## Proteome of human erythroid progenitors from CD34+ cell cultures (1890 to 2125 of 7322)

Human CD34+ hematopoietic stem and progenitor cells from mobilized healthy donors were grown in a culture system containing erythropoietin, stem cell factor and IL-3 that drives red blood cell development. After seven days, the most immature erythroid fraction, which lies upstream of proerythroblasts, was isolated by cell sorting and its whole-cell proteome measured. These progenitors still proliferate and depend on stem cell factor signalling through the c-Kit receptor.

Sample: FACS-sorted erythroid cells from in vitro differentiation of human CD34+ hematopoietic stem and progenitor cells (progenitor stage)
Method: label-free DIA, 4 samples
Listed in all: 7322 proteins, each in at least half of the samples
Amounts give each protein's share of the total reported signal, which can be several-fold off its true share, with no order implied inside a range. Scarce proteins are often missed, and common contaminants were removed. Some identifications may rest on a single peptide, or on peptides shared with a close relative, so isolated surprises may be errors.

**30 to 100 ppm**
AAMP – Angio-associated migratory cell protein
AARSD1 – Alanyl-tRNA editing protein Aarsd1
ABCF2 – ATP-binding cassette sub-family F member 2
ACOX1 – Peroxisomal acyl-coenzyme A oxidase 1
ACSL1 – Long-chain-fatty-acid--CoA ligase 1
ACY1 – Aminoacylase-1
AK6 – Adenylate kinase isoenzyme 6
AQR – RNA helicase aquarius
ASH2L – Set1/Ash2 histone methyltransferase complex subunit ASH2
BDH1 – D-beta-hydroxybutyrate dehydrogenase, mitochondrial
BRI3BP – BRI3-binding protein
BRIX1 – Ribosome biogenesis protein BRX1 homolog
BUB1 – Mitotic checkpoint serine/threonine-protein kinase BUB1
C9orf78 – Splicing factor C9orf78
CARM1 – Histone-arginine methyltransferase CARM1
CD2BP2 – CD2 antigen cytoplasmic tail-binding protein 2
CD55 – Complement decay-accelerating factor
CDKN2AIP – CDKN2A-interacting protein
CHAMP1 – Chromosome alignment-maintaining phosphoprotein 1
CHMP5 – Charged multivesicular body protein 5
CIAO2B – Cytosolic iron-sulfur assembly component 2B
CLIC2 – Chloride intracellular channel protein 2
CLPB – Mitochondrial disaggregase
CLPP – ATP-dependent Clp protease proteolytic subunit, mitochondrial
CMAS – N-acylneuraminate cytidylyltransferase
CNN2 – Calponin-2
CNRIP1 – CB1 cannabinoid receptor-interacting protein 1
COA6 – Cytochrome c oxidase assembly factor 6 homolog
COASY – Bifunctional coenzyme A synthase
COPS6 – COP9 signalosome complex subunit 6
COPS8 – COP9 signalosome complex subunit 8
CPSF1 – Cleavage and polyadenylation specificity factor subunit 1
CPSF2 – Cleavage and polyadenylation specificity factor subunit 2
CPSF3 – Cleavage and polyadenylation specificity factor subunit 3
CREG1 – Protein CREG1
CTR9 – RNA polymerase-associated protein CTR9 homolog
CUL4B – Cullin-4B
CXorf38 – Uncharacterized protein CXorf38
DAP3 – Small ribosomal subunit protein mS29
DCAKD – Dephospho-CoA kinase domain-containing protein
DCTN3 – Dynactin subunit 3
DDX47 – Probable ATP-dependent RNA helicase DDX47
DHCR24 – Delta(24)-sterol reductase
DMAC1 – Distal membrane-arm assembly complex protein 1
DNAJC19 – Mitochondrial import inner membrane translocase subunit TIM14
DNPEP – Aspartyl aminopeptidase
DNTTIP2 – Deoxynucleotidyltransferase terminal-interacting protein 2
DTD1 – D-aminoacyl-tRNA deacylase 1
ELAC2 – Zinc phosphodiesterase ELAC protein 2
ELMO1 – Engulfment and cell motility protein 1
ENOPH1 – Enolase-phosphatase E1
EXOSC4 – Exosome complex component RRP41
FAM120A – Constitutive coactivator of PPAR-gamma-like protein 1
FAM136A – Protein FAM136A
FKBP8 – Peptidyl-prolyl cis-trans isomerase FKBP8
FLII – Protein flightless-1 homolog
GBP1 – Guanylate-binding protein 1
GCLC – Glutamate--cysteine ligase catalytic subunit
GLG1 – Golgi apparatus protein 1
GLUL – Glutamine synthetase
GMPPB – Mannose-1-phosphate guanylyltransferase catalytic subunit beta
GMPR2 – GMP reductase 2
GYPC – Glycophorin-C
HGH1 – Protein HGH1 homolog
HIKESHI – Protein Hikeshi
HK2 – Hexokinase-2
HSPA14 – Heat shock 70 kDa protein 14
ICAM3 – Intercellular adhesion molecule 3
IFT25 – Intraflagellar transport protein 25 homolog
IGBP1 – Immunoglobulin-binding protein 1
IGF2BP2 – Insulin-like growth factor 2 mRNA-binding protein 2
INF2 – Inverted formin-2
IPO11 – Importin-11
IPO7 – Importin-7
IPO9 – Importin-9
IQSEC2 – IQ motif and SEC7 domain-containing protein 2
ITGA2B – Integrin alpha-IIb
ITPK1 – Inositol-tetrakisphosphate 1-kinase
JPT1 – Jupiter microtubule associated homolog 1
JTB – Protein JTB
KCNAB2 – Voltage-gated potassium channel subunit beta-2
KLHDC8B – Kelch domain-containing protein 8B
KPNA1 – Importin subunit alpha-5
LCLAT1 – Lysocardiolipin acyltransferase 1
LIMA1 – LIM domain and actin-binding protein 1
LIMS1 – LIM and senescent cell antigen-like-containing domain protein 1
LYN – Tyrosine-protein kinase Lyn
MAGT1 – Dolichyl-diphosphooligosaccharide--protein glycosyltransferase subunit MAGT1
MAP2K3 – Dual specificity mitogen-activated protein kinase kinase 3
MAPK14 – Mitogen-activated protein kinase 14
MARCKSL1 – MARCKS-related protein
MAZ – Myc-associated zinc finger protein
MCCC2 – Methylcrotonoyl-CoA carboxylase beta chain, mitochondrial
METAP1 – Methionine aminopeptidase 1
Mgu – Uroporphyrinogen-III synthase
MICAL1 – [F-actin]-monooxygenase MICAL1
MRPL18 – Large ribosomal subunit protein uL18m
MRPL38 – Large ribosomal subunit protein mL38
MRPL4 – Large ribosomal subunit protein uL4m
MRPL40 – Large ribosomal subunit protein mL40
MRPL54 – Large ribosomal subunit protein mL54
MRPL58 – Large ribosomal subunit protein mL62
MRPS15 – Small ribosomal subunit protein uS15m
MRPS31 – Small ribosomal subunit protein mS31
NAE1 – NEDD8-activating enzyme E1 regulatory subunit
NAGK – N-acetyl-D-glucosamine kinase
NAMPT – Nicotinamide phosphoribosyltransferase
NCLN – BOS complex subunit NCLN
NCS1 – Neuronal calcium sensor 1
NDUFA2 – NADH dehydrogenase [ubiquinone] 1 alpha subcomplex subunit 2
NDUFA5 – NADH dehydrogenase [ubiquinone] 1 alpha subcomplex subunit 5
NDUFA8 – NADH dehydrogenase [ubiquinone] 1 alpha subcomplex subunit 8
NDUFB5 – NADH dehydrogenase [ubiquinone] 1 beta subcomplex subunit 5, mitochondrial
NDUFB7 – NADH dehydrogenase [ubiquinone] 1 beta subcomplex subunit 7
NDUFC2 – NADH dehydrogenase [ubiquinone] 1 subunit C2
NDUFS2 – NADH dehydrogenase [ubiquinone] iron-sulfur protein 2, mitochondrial
NDUFS4 – NADH dehydrogenase [ubiquinone] iron-sulfur protein 4, mitochondrial
NIF3L1 – NIF3-like protein 1
NOB1 – RNA-binding protein NOB1
NOL7 – U3 small nucleolar RNA-associated protein NOL7
NOP16 – Nucleolar protein 16
NOSIP – Nitric oxide synthase-interacting protein
NTPCR – Cancer-related nucleoside-triphosphatase
NUBP1 – Cytosolic Fe-S cluster assembly factor NUBP1
NUP133 – Nuclear pore complex protein Nup133
NUP54 – Nucleoporin p54
NUP88 – Nuclear pore complex protein Nup88
OGA – Protein O-GlcNAcase
OSGEP – tRNA N6-adenosine threonylcarbamoyltransferase
OSTC – Oligosaccharyltransferase complex subunit OSTC
PBDC1 – Protein PBDC1
PCM1 – Pericentriolar material 1 protein
PEAK1 – Inactive tyrosine-protein kinase PEAK1
PEF1 – Peflin
PI4K2A – Phosphatidylinositol 4-kinase type 2-alpha
PLEK – Pleckstrin
PLOD3 – Multifunctional procollagen lysine hydroxylase and glycosyltransferase LH3
PMM2 – Phosphomannomutase 2
PNO1 – RNA-binding protein PNO1
POLD1 – DNA polymerase delta catalytic subunit
POLR1C – DNA-directed RNA polymerases I and III subunit RPAC1
POLR2B – DNA-directed RNA polymerase II subunit RPB2
POLR2H – DNA-directed RNA polymerases I, II, and III subunit RPABC3
PPCS – Phosphopantothenate--cysteine ligase
PPP1R12A – Protein phosphatase 1 regulatory subunit 12A
PPP2CA – Serine/threonine-protein phosphatase 2A catalytic subunit alpha isoform
PPP2R5C – Serine/threonine-protein phosphatase 2A 56 kDa regulatory subunit gamma isoform
PPP6C – Serine/threonine-protein phosphatase 6 catalytic subunit
PRKACA – cAMP-dependent protein kinase catalytic subunit alpha
PRKCB – Protein kinase C beta type
PRPF38A – Pre-mRNA-splicing factor 38A
PRTFDC1 – Phosphoribosyltransferase domain-containing protein 1
PSMD10 – 26S proteasome non-ATPase regulatory subunit 10
PSMG2 – Proteasome assembly chaperone 2
PTCD3 – Small ribosomal subunit protein mS39
PTEN – Phosphatidylinositol 3,4,5-trisphosphate 3-phosphatase and dual-specificity protein phosphatase PTEN
PUS1 – Pseudouridylate synthase 1 homolog
PWP1 – Periodic tryptophan protein 1 homolog
PWP2 – Periodic tryptophan protein 2 homolog
RAB35 – Ras-related protein Rab-35
RAD23A – UV excision repair protein RAD23 homolog A
RAE1 – mRNA export factor RAE1
RANBP3 – Ran-binding protein 3
RBBP6 – Isoform of Q7Z6E9, E3 ubiquitin-protein ligase RBBP6
RDH11 – Retinol dehydrogenase 11
RIF1 – Telomere-associated protein RIF1
RMDN3 – Regulator of microtubule dynamics protein 3
RNASET2 – Ribonuclease T2
RNF123 – E3 ubiquitin-protein ligase RNF123
SAFB2 – Scaffold attachment factor B2
SART1 – U4/U6.U5 tri-snRNP-associated protein 1
SCARB2 – Lysosome membrane protein 2
SCO1 – Protein SCO1 homolog, mitochondrial
SEC23IP – SEC23-interacting protein
SELENOP – Selenoprotein P
SEPTIN6 – Septin-6
SEPTIN8 – Septin-8
SIGMAR1 – Sigma non-opioid intracellular receptor 1
SIN3A – Paired amphipathic helix protein Sin3a
SLC25A13 – Electrogenic aspartate/glutamate antiporter SLC25A13, mitochondrial
SLC2A3 – Solute carrier family 2, facilitated glucose transporter member 3
SLC39A3 – Zinc transporter ZIP3
SLC40A1 – Ferroportin
SMARCA2 – SWI/SNF-related matrix-associated actin-dependent regulator of chromatin subfamily A member 2
SMARCA4 – SWI/SNF-related matrix-associated actin-dependent regulator of chromatin subfamily A member 4
SMU1 – WD40 repeat-containing protein SMU1
SNAP23 – Synaptosomal-associated protein 23
SNX2 – Sorting nexin-2
SPCS2 – Signal peptidase complex subunit 2
SRGN – Serglycin
STAG2 – Cohesin subunit SA-2
STAT3 – Signal transducer and activator of transcription 3
STEAP3 – Metalloreductase STEAP3
STK25 – Serine/threonine-protein kinase 25
SUPT5H – Transcription elongation factor SPT5
SUPT6H – Transcription elongation factor SPT6
SYMPK – Symplekin
SYNGR1 – Synaptogyrin-1
TENT5C – Terminal nucleotidyltransferase 5C
THOP1 – Thimet oligopeptidase
THYN1 – Thymocyte nuclear protein 1
TICAM2/TMED7 – TIR domain-containing adapter molecule 2
TIMM17B – Mitochondrial import inner membrane translocase subunit Tim17-B
TLK2 – Serine/threonine-protein kinase tousled-like 2
TMCO1 – Calcium load-activated calcium channel
TMEM126A – Transmembrane protein 126A
TMEM33 – Transmembrane protein 33
TMEM97 – Sigma intracellular receptor 2
TRAPPC8 – Trafficking protein particle complex subunit 8
UBAP2 – Ubiquitin-associated protein 2
UBE2C – Ubiquitin-conjugating enzyme E2 C
UBE2E3 – Ubiquitin-conjugating enzyme E2 E3
UBE3A – Ubiquitin-protein ligase E3A
UBFD1 – Ubiquitin domain-containing protein UBFD1
UBL4A – Ubiquitin-like protein 4A
UBR7 – Putative E3 ubiquitin-protein ligase UBR7
UFD1 – Ubiquitin recognition factor in ER-associated degradation protein 1
UNC13D – Protein unc-13 homolog D
USP10 – Ubiquitin carboxyl-terminal hydrolase 10
USP24 – Ubiquitin carboxyl-terminal hydrolase 24
USP48 – Ubiquitin carboxyl-terminal hydrolase 48
UTP3 – Something about silencing protein 10
UVRAG – UV radiation resistance-associated gene protein
VPS25 – Vacuolar protein-sorting-associated protein 25
WBP11 – WW domain-binding protein 11
WDR74 – WD repeat-containing protein 74
XAB2 – Pre-mRNA-splicing factor SYF1
XPO7 – Isoform of Q9UIA9, Exportin-7
XPOT – Exportin-T
YIPF4 – Protein YIPF4
YKT6 – Synaptobrevin homolog YKT6
YLPM1 – YLP motif-containing protein 1
ZC3H11A – Zinc finger CCCH domain-containing protein 11A
ZC3H18 – Isoform of Q86VM9, Zinc finger CCCH domain-containing protein 18
ZCCHC8 – Zinc finger CCHC domain-containing protein 8
ZFR – Zinc finger RNA-binding protein